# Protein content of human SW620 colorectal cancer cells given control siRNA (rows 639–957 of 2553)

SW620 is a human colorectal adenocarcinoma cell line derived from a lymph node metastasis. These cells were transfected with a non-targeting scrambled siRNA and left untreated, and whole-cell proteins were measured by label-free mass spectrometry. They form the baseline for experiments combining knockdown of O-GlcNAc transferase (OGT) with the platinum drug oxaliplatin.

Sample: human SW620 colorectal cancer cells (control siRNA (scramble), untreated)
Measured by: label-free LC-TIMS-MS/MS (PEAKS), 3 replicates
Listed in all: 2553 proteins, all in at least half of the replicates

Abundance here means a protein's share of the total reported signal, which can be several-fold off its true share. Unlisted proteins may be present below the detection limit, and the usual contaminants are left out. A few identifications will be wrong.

{"Rank": 639, "Gene": "MTHFD1L", "Amount (ppm)": 250}
{"Rank": 640, "Gene": "PDS5A", "Amount (ppm)": 250}
{"Rank": 641, "Gene": "SRP14", "Amount (ppm)": 250}
{"Rank": 642, "Gene": "EIF2S1", "Amount (ppm)": 250}
{"Rank": 643, "Gene": "SSR4", "Amount (ppm)": 250}
{"Rank": 644, "Gene": "CORO1C", "Amount (ppm)": 250}
{"Rank": 645, "Gene": "CDK1", "Amount (ppm)": 250}
{"Rank": 646, "Gene": "HACD3", "Amount (ppm)": 250}
{"Rank": 647, "Gene": "PGRMC1", "Amount (ppm)": 250}
{"Rank": 648, "Gene": "CSDE1", "Amount (ppm)": 250}
{"Rank": 649, "Gene": "SRM", "Amount (ppm)": 250}
{"Rank": 650, "Gene": "MRPL12", "Amount (ppm)": 250}
{"Rank": 651, "Gene": "HDLBP", "Amount (ppm)": 250}
{"Rank": 652, "Gene": "PSME1", "Amount (ppm)": 250}
{"Rank": 653, "Gene": "PSMC2", "Amount (ppm)": 250}
{"Rank": 654, "Gene": "EIF4H", "Amount (ppm)": 250}
{"Rank": 655, "Gene": "PSMD10", "Amount (ppm)": 240}
{"Rank": 656, "Gene": "ATP5PB", "Amount (ppm)": 240}
{"Rank": 657, "Gene": "EWSR1", "Amount (ppm)": 240}
{"Rank": 658, "Gene": "PRPF6", "Amount (ppm)": 240}
{"Rank": 659, "Gene": "EIF5", "Amount (ppm)": 240}
{"Rank": 660, "Gene": "GSR", "Amount (ppm)": 240}
{"Rank": 661, "Gene": "TIMM13", "Amount (ppm)": 240}
{"Rank": 662, "Gene": "SOD1", "Amount (ppm)": 240}
{"Rank": 663, "Gene": "NUTF2", "Amount (ppm)": 240}
{"Rank": 664, "Gene": "RTCB", "Amount (ppm)": 240}
{"Rank": 665, "Gene": "OCIAD1", "Amount (ppm)": 240}
{"Rank": 666, "Gene": "ARF1", "Amount (ppm)": 240}
{"Rank": 667, "Gene": "PRMT5", "Amount (ppm)": 240}
{"Rank": 668, "Gene": "MAGOHB", "Amount (ppm)": 240}
{"Rank": 669, "Gene": "LTA4H", "Amount (ppm)": 240}
{"Rank": 670, "Gene": "NIP7", "Amount (ppm)": 240}
{"Rank": 671, "Gene": "H3-7", "Amount (ppm)": 230}
{"Rank": 672, "Gene": "GRPEL1", "Amount (ppm)": 230}
{"Rank": 673, "Gene": "PSMD2", "Amount (ppm)": 230}
{"Rank": 674, "Gene": "ACAA2", "Amount (ppm)": 230}
{"Rank": 675, "Gene": "PNPT1", "Amount (ppm)": 230}
{"Rank": 676, "Gene": "GRSF1", "Amount (ppm)": 230}
{"Rank": 677, "Gene": "CNN3", "Amount (ppm)": 230}
{"Rank": 678, "Gene": "TMCO1", "Amount (ppm)": 230}
{"Rank": 679, "Gene": "ZFR", "Amount (ppm)": 230}
{"Rank": 680, "Gene": "THOC2", "Amount (ppm)": 230}
{"Rank": 681, "Gene": "THRAP3", "Amount (ppm)": 230}
{"Rank": 682, "Gene": "ARPC1B", "Amount (ppm)": 230}
{"Rank": 683, "Gene": "CAT", "Amount (ppm)": 230}
{"Rank": 684, "Gene": "GGH", "Amount (ppm)": 230}
{"Rank": 685, "Gene": "S100A10", "Amount (ppm)": 230}
{"Rank": 686, "Gene": "CHORDC1", "Amount (ppm)": 230}
{"Rank": 687, "Gene": "TECR", "Amount (ppm)": 230}
{"Rank": 688, "Gene": "SRRM2", "Amount (ppm)": 230}
{"Rank": 689, "Gene": "SNRPD2", "Amount (ppm)": 230}
{"Rank": 690, "Gene": "U2SURP", "Amount (ppm)": 230}
{"Rank": 691, "Gene": "ITGB4", "Amount (ppm)": 220}
{"Rank": 692, "Gene": "EIF3I", "Amount (ppm)": 220}
{"Rank": 693, "Gene": "GNL3", "Amount (ppm)": 220}
{"Rank": 694, "Gene": "FKBP3", "Amount (ppm)": 220}
{"Rank": 695, "Gene": "ACTL6A", "Amount (ppm)": 220}
{"Rank": 696, "Gene": "UTP4", "Amount (ppm)": 220}
{"Rank": 697, "Gene": "ARCN1", "Amount (ppm)": 220}
{"Rank": 698, "Gene": "CAPNS1", "Amount (ppm)": 220}
{"Rank": 699, "Gene": "TUBA1C", "Amount (ppm)": 220}
{"Rank": 700, "Gene": "PGAM5", "Amount (ppm)": 220}
{"Rank": 701, "Gene": "DPP3", "Amount (ppm)": 220}
{"Rank": 702, "Gene": "AKR1A1", "Amount (ppm)": 220}
{"Rank": 703, "Gene": "SLC25A5", "Amount (ppm)": 220}
{"Rank": 704, "Gene": "NUP155", "Amount (ppm)": 220}
{"Rank": 705, "Gene": "SUB1", "Amount (ppm)": 220}
{"Rank": 706, "Gene": "DBN1", "Amount (ppm)": 220}
{"Rank": 707, "Gene": "UGGT1", "Amount (ppm)": 210}
{"Rank": 708, "Gene": "TXNDC12", "Amount (ppm)": 210}
{"Rank": 709, "Gene": "ITPA", "Amount (ppm)": 210}
{"Rank": 710, "Gene": "PEPD", "Amount (ppm)": 210}
{"Rank": 711, "Gene": "RAB11B", "Amount (ppm)": 210}
{"Rank": 712, "Gene": "RTN4", "Amount (ppm)": 210}
{"Rank": 713, "Gene": "PSMG1", "Amount (ppm)": 210}
{"Rank": 714, "Gene": "NDUFS3", "Amount (ppm)": 210}
{"Rank": 715, "Gene": "EIF3F", "Amount (ppm)": 210}
{"Rank": 716, "Gene": "APEH", "Amount (ppm)": 210}
{"Rank": 717, "Gene": "RPA3", "Amount (ppm)": 210}
{"Rank": 718, "Gene": "TFAM", "Amount (ppm)": 210}
{"Rank": 719, "Gene": "LSM8", "Amount (ppm)": 210}
{"Rank": 720, "Gene": "PSMD13", "Amount (ppm)": 210}
{"Rank": 721, "Gene": "PHGDH", "Amount (ppm)": 210}
{"Rank": 722, "Gene": "ADSL", "Amount (ppm)": 210}
{"Rank": 723, "Gene": "DCTN2", "Amount (ppm)": 210}
{"Rank": 724, "Gene": "SRP68", "Amount (ppm)": 210}
{"Rank": 725, "Gene": "SCP2", "Amount (ppm)": 210}
{"Rank": 726, "Gene": "OTUB1", "Amount (ppm)": 210}
{"Rank": 727, "Gene": "ABCF2", "Amount (ppm)": 200}
{"Rank": 728, "Gene": "ACTC1", "Amount (ppm)": 200}
{"Rank": 729, "Gene": "GSTK1", "Amount (ppm)": 200}
{"Rank": 730, "Gene": "HK1", "Amount (ppm)": 200}
{"Rank": 731, "Gene": "TPM4", "Amount (ppm)": 200}
{"Rank": 732, "Gene": "NDUFA5", "Amount (ppm)": 200}
{"Rank": 733, "Gene": "RAB14", "Amount (ppm)": 200}
{"Rank": 734, "Gene": "USP39", "Amount (ppm)": 200}
{"Rank": 735, "Gene": "ALDH7A1", "Amount (ppm)": 200}
{"Rank": 736, "Gene": "BSG", "Amount (ppm)": 200}
{"Rank": 737, "Gene": "COPS4", "Amount (ppm)": 200}
{"Rank": 738, "Gene": "EFHD2", "Amount (ppm)": 200}
{"Rank": 739, "Gene": "H1-2", "Amount (ppm)": 200}
{"Rank": 740, "Gene": "PLIN3", "Amount (ppm)": 200}
{"Rank": 741, "Gene": "ACTR1A", "Amount (ppm)": 200}
{"Rank": 742, "Gene": "EIF4G2", "Amount (ppm)": 200}
{"Rank": 743, "Gene": "UBE2D2", "Amount (ppm)": 200}
{"Rank": 744, "Gene": "SRPRB", "Amount (ppm)": 200}
{"Rank": 745, "Gene": "NUDT21", "Amount (ppm)": 200}
{"Rank": 746, "Gene": "PSMB4", "Amount (ppm)": 200}
{"Rank": 747, "Gene": "COX6B1", "Amount (ppm)": 200}
{"Rank": 748, "Gene": "SUGT1", "Amount (ppm)": 200}
{"Rank": 749, "Gene": "CCAR1", "Amount (ppm)": 200}
{"Rank": 750, "Gene": "ATAD3A", "Amount (ppm)": 200}
{"Rank": 751, "Gene": "RPL23A", "Amount (ppm)": 200}
{"Rank": 752, "Gene": "SRSF9", "Amount (ppm)": 200}
{"Rank": 753, "Gene": "PABPC4", "Amount (ppm)": 200}
{"Rank": 754, "Gene": "PPM1G", "Amount (ppm)": 190}
{"Rank": 755, "Gene": "PYGL", "Amount (ppm)": 190}
{"Rank": 756, "Gene": "APMAP", "Amount (ppm)": 190}
{"Rank": 757, "Gene": "NDUFS8", "Amount (ppm)": 190}
{"Rank": 758, "Gene": "NUP205", "Amount (ppm)": 190}
{"Rank": 759, "Gene": "PDCD5", "Amount (ppm)": 190}
{"Rank": 760, "Gene": "TMX1", "Amount (ppm)": 190}
{"Rank": 761, "Gene": "HNRNPH2", "Amount (ppm)": 190}
{"Rank": 762, "Gene": "PDHB", "Amount (ppm)": 190}
{"Rank": 763, "Gene": "SYAP1", "Amount (ppm)": 190}
{"Rank": 764, "Gene": "DCTPP1", "Amount (ppm)": 190}
{"Rank": 765, "Gene": "MSH2", "Amount (ppm)": 190}
{"Rank": 766, "Gene": "SEPTIN7", "Amount (ppm)": 190}
{"Rank": 767, "Gene": "HMGB3", "Amount (ppm)": 190}
{"Rank": 768, "Gene": "TUBB3", "Amount (ppm)": 190}
{"Rank": 769, "Gene": "MTA2", "Amount (ppm)": 190}
{"Rank": 770, "Gene": "ATP6V1B2", "Amount (ppm)": 190}
{"Rank": 771, "Gene": "DYNLL1", "Amount (ppm)": 190}
{"Rank": 772, "Gene": "OGDH", "Amount (ppm)": 180}
{"Rank": 773, "Gene": "NCAPD2", "Amount (ppm)": 180}
{"Rank": 774, "Gene": "EMG1", "Amount (ppm)": 180}
{"Rank": 775, "Gene": "COPB2", "Amount (ppm)": 180}
{"Rank": 776, "Gene": "ACAA1", "Amount (ppm)": 180}
{"Rank": 777, "Gene": "HK2", "Amount (ppm)": 180}
{"Rank": 778, "Gene": "GFPT1", "Amount (ppm)": 180}
{"Rank": 779, "Gene": "DDX50", "Amount (ppm)": 180}
{"Rank": 780, "Gene": "NCBP1", "Amount (ppm)": 180}
{"Rank": 781, "Gene": "TOMM34", "Amount (ppm)": 180}
{"Rank": 782, "Gene": "POLR2B", "Amount (ppm)": 180}
{"Rank": 783, "Gene": "RPL27", "Amount (ppm)": 180}
{"Rank": 784, "Gene": "COX7A2", "Amount (ppm)": 180}
{"Rank": 785, "Gene": "AIMP2", "Amount (ppm)": 180}
{"Rank": 786, "Gene": "LARS1", "Amount (ppm)": 180}
{"Rank": 787, "Gene": "LBR", "Amount (ppm)": 180}
{"Rank": 788, "Gene": "VAPB", "Amount (ppm)": 180}
{"Rank": 789, "Gene": "LARP1", "Amount (ppm)": 180}
{"Rank": 790, "Gene": "SMARCA5", "Amount (ppm)": 180}
{"Rank": 791, "Gene": "HINT2", "Amount (ppm)": 170}
{"Rank": 792, "Gene": "CNBP", "Amount (ppm)": 170}
{"Rank": 793, "Gene": "PPP1R14B", "Amount (ppm)": 170}
{"Rank": 794, "Gene": "SNRPC", "Amount (ppm)": 170}
{"Rank": 795, "Gene": "HAT1", "Amount (ppm)": 170}
{"Rank": 796, "Gene": "GFM1", "Amount (ppm)": 170}
{"Rank": 797, "Gene": "IGF2BP1", "Amount (ppm)": 170}
{"Rank": 798, "Gene": "SUCLG1", "Amount (ppm)": 170}
{"Rank": 799, "Gene": "NDUFA9", "Amount (ppm)": 170}
{"Rank": 800, "Gene": "TKFC", "Amount (ppm)": 170}
{"Rank": 801, "Gene": "CIRBP", "Amount (ppm)": 170}
{"Rank": 802, "Gene": "MANF", "Amount (ppm)": 170}
{"Rank": 803, "Gene": "GSPT1", "Amount (ppm)": 170}
{"Rank": 804, "Gene": "VTA1", "Amount (ppm)": 170}
{"Rank": 805, "Gene": "ACSL3", "Amount (ppm)": 170}
{"Rank": 806, "Gene": "ELAC2", "Amount (ppm)": 170}
{"Rank": 807, "Gene": "SARNP", "Amount (ppm)": 170}
{"Rank": 808, "Gene": "PSMB2", "Amount (ppm)": 170}
{"Rank": 809, "Gene": "ARPC4", "Amount (ppm)": 170}
{"Rank": 810, "Gene": "XPO5", "Amount (ppm)": 170}
{"Rank": 811, "Gene": "YME1L1", "Amount (ppm)": 170}
{"Rank": 812, "Gene": "ITGB1", "Amount (ppm)": 170}
{"Rank": 813, "Gene": "RPL31", "Amount (ppm)": 170}
{"Rank": 814, "Gene": "HDAC2", "Amount (ppm)": 170}
{"Rank": 815, "Gene": "PMPCA", "Amount (ppm)": 170}
{"Rank": 816, "Gene": "ISOC2", "Amount (ppm)": 170}
{"Rank": 817, "Gene": "YWHAH", "Amount (ppm)": 170}
{"Rank": 818, "Gene": "ILVBL", "Amount (ppm)": 170}
{"Rank": 819, "Gene": "SMC4", "Amount (ppm)": 170}
{"Rank": 820, "Gene": "PCMT1", "Amount (ppm)": 170}
{"Rank": 821, "Gene": "PSMC1", "Amount (ppm)": 170}
{"Rank": 822, "Gene": "PSMD6", "Amount (ppm)": 170}
{"Rank": 823, "Gene": "ATP5MG", "Amount (ppm)": 170}
{"Rank": 824, "Gene": "CENPV", "Amount (ppm)": 170}
{"Rank": 825, "Gene": "PSMA3", "Amount (ppm)": 160}
{"Rank": 826, "Gene": "METAP2", "Amount (ppm)": 160}
{"Rank": 827, "Gene": "BAG2", "Amount (ppm)": 160}
{"Rank": 828, "Gene": "CPSF7", "Amount (ppm)": 160}
{"Rank": 829, "Gene": "GLA", "Amount (ppm)": 160}
{"Rank": 830, "Gene": "DEK", "Amount (ppm)": 160}
{"Rank": 831, "Gene": "UMPS", "Amount (ppm)": 160}
{"Rank": 832, "Gene": "RPS27L", "Amount (ppm)": 160}
{"Rank": 833, "Gene": "MTHFD2", "Amount (ppm)": 160}
{"Rank": 834, "Gene": "HDGF", "Amount (ppm)": 160}
{"Rank": 835, "Gene": "SRRT", "Amount (ppm)": 160}
{"Rank": 836, "Gene": "ABCF1", "Amount (ppm)": 160}
{"Rank": 837, "Gene": "BANF1", "Amount (ppm)": 160}
{"Rank": 838, "Gene": "PSMC5", "Amount (ppm)": 160}
{"Rank": 839, "Gene": "MYL12A", "Amount (ppm)": 160}
{"Rank": 840, "Gene": "ATP6V1G1", "Amount (ppm)": 160}
{"Rank": 841, "Gene": "MCTS1", "Amount (ppm)": 160}
{"Rank": 842, "Gene": "MAP4", "Amount (ppm)": 160}
{"Rank": 843, "Gene": "BCCIP", "Amount (ppm)": 160}
{"Rank": 844, "Gene": "CPSF6", "Amount (ppm)": 160}
{"Rank": 845, "Gene": "RPRD1B", "Amount (ppm)": 160}
{"Rank": 846, "Gene": "COPE", "Amount (ppm)": 160}
{"Rank": 847, "Gene": "ANXA4", "Amount (ppm)": 160}
{"Rank": 848, "Gene": "DDX18", "Amount (ppm)": 160}
{"Rank": 849, "Gene": "RFC3", "Amount (ppm)": 160}
{"Rank": 850, "Gene": "TUBA4A", "Amount (ppm)": 160}
{"Rank": 851, "Gene": "FUBP3", "Amount (ppm)": 160}
{"Rank": 852, "Gene": "SMU1", "Amount (ppm)": 160}
{"Rank": 853, "Gene": "COPS3", "Amount (ppm)": 160}
{"Rank": 854, "Gene": "SEPTIN9", "Amount (ppm)": 160}
{"Rank": 855, "Gene": "PFKP", "Amount (ppm)": 160}
{"Rank": 856, "Gene": "RPL37A", "Amount (ppm)": 160}
{"Rank": 857, "Gene": "HEATR1", "Amount (ppm)": 160}
{"Rank": 858, "Gene": "IDH1", "Amount (ppm)": 160}
{"Rank": 859, "Gene": "GSTO1", "Amount (ppm)": 160}
{"Rank": 860, "Gene": "ESD", "Amount (ppm)": 160}
{"Rank": 861, "Gene": "DDX39A", "Amount (ppm)": 160}
{"Rank": 862, "Gene": "ACADM", "Amount (ppm)": 160}
{"Rank": 863, "Gene": "ASNS", "Amount (ppm)": 150}
{"Rank": 864, "Gene": "UBR4", "Amount (ppm)": 150}
{"Rank": 865, "Gene": "MRI1", "Amount (ppm)": 150}
{"Rank": 866, "Gene": "EPCAM", "Amount (ppm)": 150}
{"Rank": 867, "Gene": "SRP72", "Amount (ppm)": 150}
{"Rank": 868, "Gene": "DCXR", "Amount (ppm)": 150}
{"Rank": 869, "Gene": "CAPN1", "Amount (ppm)": 150}
{"Rank": 870, "Gene": "RAC1", "Amount (ppm)": 150}
{"Rank": 871, "Gene": "WDR12", "Amount (ppm)": 150}
{"Rank": 872, "Gene": "RPS25", "Amount (ppm)": 150}
{"Rank": 873, "Gene": "EIF5B", "Amount (ppm)": 150}
{"Rank": 874, "Gene": "ANXA11", "Amount (ppm)": 150}
{"Rank": 875, "Gene": "SFXN1", "Amount (ppm)": 150}
{"Rank": 876, "Gene": "CD9", "Amount (ppm)": 150}
{"Rank": 877, "Gene": "GLOD4", "Amount (ppm)": 150}
{"Rank": 878, "Gene": "ABHD10", "Amount (ppm)": 150}
{"Rank": 879, "Gene": "SRSF10", "Amount (ppm)": 150}
{"Rank": 880, "Gene": "GAR1", "Amount (ppm)": 150}
{"Rank": 881, "Gene": "AKR7A2", "Amount (ppm)": 150}
{"Rank": 882, "Gene": "PSPC1", "Amount (ppm)": 150}
{"Rank": 883, "Gene": "RAE1", "Amount (ppm)": 150}
{"Rank": 884, "Gene": "MYO1B", "Amount (ppm)": 150}
{"Rank": 885, "Gene": "SARS1", "Amount (ppm)": 150}
{"Rank": 886, "Gene": "DNAJB1", "Amount (ppm)": 150}
{"Rank": 887, "Gene": "TBL2", "Amount (ppm)": 150}
{"Rank": 888, "Gene": "MKI67", "Amount (ppm)": 150}
{"Rank": 889, "Gene": "SEPHS1", "Amount (ppm)": 150}
{"Rank": 890, "Gene": "BAG6", "Amount (ppm)": 150}
{"Rank": 891, "Gene": "TPT1", "Amount (ppm)": 150}
{"Rank": 892, "Gene": "CDKN2AIPNL", "Amount (ppm)": 150}
{"Rank": 893, "Gene": "PSAP", "Amount (ppm)": 150}
{"Rank": 894, "Gene": "ARPC2", "Amount (ppm)": 150}
{"Rank": 895, "Gene": "NCLN", "Amount (ppm)": 150}
{"Rank": 896, "Gene": "ERP44", "Amount (ppm)": 150}
{"Rank": 897, "Gene": "FARSA", "Amount (ppm)": 150}
{"Rank": 898, "Gene": "PPP1CA", "Amount (ppm)": 150}
{"Rank": 899, "Gene": "SCFD1", "Amount (ppm)": 150}
{"Rank": 900, "Gene": "MRPL1", "Amount (ppm)": 150}
{"Rank": 901, "Gene": "CUTA", "Amount (ppm)": 140}
{"Rank": 902, "Gene": "TIMM44", "Amount (ppm)": 140}
{"Rank": 903, "Gene": "MRPL44", "Amount (ppm)": 140}
{"Rank": 904, "Gene": "PRPF40A", "Amount (ppm)": 140}
{"Rank": 905, "Gene": "NHERF1", "Amount (ppm)": 140}
{"Rank": 906, "Gene": "PPID", "Amount (ppm)": 140}
{"Rank": 907, "Gene": "ATXN2L", "Amount (ppm)": 140}
{"Rank": 908, "Gene": "PPT1", "Amount (ppm)": 140}
{"Rank": 909, "Gene": "ADAR", "Amount (ppm)": 140}
{"Rank": 910, "Gene": "ADSS2", "Amount (ppm)": 140}
{"Rank": 911, "Gene": "SMC2", "Amount (ppm)": 140}
{"Rank": 912, "Gene": "BRIX1", "Amount (ppm)": 140}
{"Rank": 913, "Gene": "ATP5MF", "Amount (ppm)": 140}
{"Rank": 914, "Gene": "UBAP2L", "Amount (ppm)": 140}
{"Rank": 915, "Gene": "PAFAH1B1", "Amount (ppm)": 140}
{"Rank": 916, "Gene": "NUP214", "Amount (ppm)": 140}
{"Rank": 917, "Gene": "POLDIP2", "Amount (ppm)": 140}
{"Rank": 918, "Gene": "SYMPK", "Amount (ppm)": 140}
{"Rank": 919, "Gene": "CYB5B", "Amount (ppm)": 140}
{"Rank": 920, "Gene": "COX4I1", "Amount (ppm)": 140}
{"Rank": 921, "Gene": "JUP", "Amount (ppm)": 140}
{"Rank": 922, "Gene": "DDX47", "Amount (ppm)": 140}
{"Rank": 923, "Gene": "LMO7", "Amount (ppm)": 140}
{"Rank": 924, "Gene": "LUC7L3", "Amount (ppm)": 140}
{"Rank": 925, "Gene": "CARHSP1", "Amount (ppm)": 140}
{"Rank": 926, "Gene": "MTX2", "Amount (ppm)": 140}
{"Rank": 927, "Gene": "GNB2", "Amount (ppm)": 140}
{"Rank": 928, "Gene": "TRMT112", "Amount (ppm)": 140}
{"Rank": 929, "Gene": "HSPBP1", "Amount (ppm)": 140}
{"Rank": 930, "Gene": "DUT", "Amount (ppm)": 140}
{"Rank": 931, "Gene": "ETF1", "Amount (ppm)": 140}
{"Rank": 932, "Gene": "OPA1", "Amount (ppm)": 140}
{"Rank": 933, "Gene": "MRPS27", "Amount (ppm)": 140}
{"Rank": 934, "Gene": "MRPL15", "Amount (ppm)": 130}
{"Rank": 935, "Gene": "MACROH2A2", "Amount (ppm)": 130}
{"Rank": 936, "Gene": "PTTG1IP", "Amount (ppm)": 130}
{"Rank": 937, "Gene": "DDX19A", "Amount (ppm)": 130}
{"Rank": 938, "Gene": "LSM2", "Amount (ppm)": 130}
{"Rank": 939, "Gene": "IGBP1", "Amount (ppm)": 130}
{"Rank": 940, "Gene": "TBRG4", "Amount (ppm)": 130}
{"Rank": 941, "Gene": "CPOX", "Amount (ppm)": 130}
{"Rank": 942, "Gene": "ALDOC", "Amount (ppm)": 130}
{"Rank": 943, "Gene": "GNAI2", "Amount (ppm)": 130}
{"Rank": 944, "Gene": "NHP2", "Amount (ppm)": 130}
{"Rank": 945, "Gene": "IDE", "Amount (ppm)": 130}
{"Rank": 946, "Gene": "BOP1", "Amount (ppm)": 130}
{"Rank": 947, "Gene": "SFN", "Amount (ppm)": 130}
{"Rank": 948, "Gene": "SPR", "Amount (ppm)": 130}
{"Rank": 949, "Gene": "SNW1", "Amount (ppm)": 130}
{"Rank": 950, "Gene": "RRP1B", "Amount (ppm)": 130}
{"Rank": 951, "Gene": "PLS3", "Amount (ppm)": 130}
{"Rank": 952, "Gene": "PKP2", "Amount (ppm)": 130}
{"Rank": 953, "Gene": "WDR75", "Amount (ppm)": 130}
{"Rank": 954, "Gene": "CNDP2", "Amount (ppm)": 130}
{"Rank": 955, "Gene": "EIF1", "Amount (ppm)": 130}
{"Rank": 956, "Gene": "SAMM50", "Amount (ppm)": 130}
{"Rank": 957, "Gene": "PICALM", "Amount (ppm)": 130}